# Phosphoribosylformylglycinamidine cyclo-ligase (purM) in Escherichia coli

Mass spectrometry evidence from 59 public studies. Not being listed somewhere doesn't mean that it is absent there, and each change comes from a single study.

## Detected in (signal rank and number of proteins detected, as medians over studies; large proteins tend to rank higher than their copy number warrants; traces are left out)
* biofilm [#390 of 2100 (2 studies, 340 to 440)]
* cultured cells [#520 of 1700 (51 studies, middle half 310 to 980)]
* cultured cells (Escherichia coli with Escherichia virus T7) [#1200 of 2700 (1 study)]
* SNU-C5 cells (Homo sapiens with Escherichia coli) [#4600 of 9100 (1 study)]

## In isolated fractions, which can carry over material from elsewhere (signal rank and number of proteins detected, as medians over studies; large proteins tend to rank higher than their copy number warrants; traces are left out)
* cultured cells, protein aggregates [#160 of 2400 (1 study)]
* cultured cells, OOPS interphase [#240 of 1100 (1 study)]
* culture medium (Escherichia phage lambda with Escherichia coli) [#340 of 1500 (1 study)]

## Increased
* periplasmic hGH production (Hbp signal peptide) vs empty vector, in Escherichia coli W3110 Δrha cells carrying a rhamnose-inducible expression vector, grown in LB: quantified only in Hbp-hGH (n=3)
* exponential phase vs lag phase, in Escherichia coli K-12 DH5α cells grown in M9LB medium: 1.3x (n=3)
* exponential phase vs lag phase, in OOPS interphase (protein-RNA adducts) from UV-cross-linked Escherichia coli K-12 DH5α cells grown in M9LB medium: 1.4x (n=3)
* glucose plus casamino acids vs glucose only, wild type, in Escherichia coli BW25113 cells grown in M9 minimal medium: 1.5x (n=3)
* glucose plus casamino acids vs glucose only, strain LY177, in Escherichia coli cells grown in M9 minimal medium: 1.6x (n=3)
* tolC ybjP double deletion vs wild type, exponential phase, in Escherichia coli BW25113 cells grown in Mueller Hinton broth, exponential phase: 1.8x (n=3)
* EPEC-0 infection (2 h) vs uninfected, in human SNU-C5 colorectal cancer cells: 12x (n=2)
* EPEC-1 infection (2 h) vs uninfected, in human SNU-C5 colorectal cancer cells: 62x (n=2)
* EPEC-2 infection (2 h) vs uninfected, in human SNU-C5 colorectal cancer cells: 51x (n=2)
* EPEC-1 TirAA infection (2 h) vs uninfected, in human SNU-C5 colorectal cancer cells: 73x (n=2)

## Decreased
* human serum vs RPMI medium, 2 h, in Escherichia coli clinical strain B36 cells: 4.7x (n=6)
* human serum vs RPMI medium, 2 h, in Escherichia coli clinical strain MS14384 cells: 2.9x (n=6)
* human serum vs RPMI medium, 2 h, in Escherichia coli clinical strain MS14387 cells: 4.3x (n=6)
* evolved K4Me1 vs K4e parental strain, during mevalonate production, in engineered formatotrophic Escherichia coli K4 strains carrying the mevalonate pathway plasmid: 3x (n=4)

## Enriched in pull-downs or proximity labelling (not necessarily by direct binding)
* PL8 probe enrichment vs DMSO, in probe-labelled proteins enriched from live Escherichia coli K12 ΔpdxJ cells: 2.5x (n=3)
* phosphohistidine analog probe pull-down vs methyl control probe pull-down, in photoaffinity probe streptavidin pull-downs from Escherichia coli K-12 lysate: quantified only in pHis analog probe (n=3)